Hordeum vulgare A0A287T9D0 (Uncharacterized protein)

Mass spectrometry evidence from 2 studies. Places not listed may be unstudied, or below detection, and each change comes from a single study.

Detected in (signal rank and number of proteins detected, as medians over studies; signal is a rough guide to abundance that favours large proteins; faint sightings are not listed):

* root; no. 730 of 1900 (1 study)
* shoot; no. 700 of 1800 (1 study)
* root tip; no. 1300 of 3900 (1 study)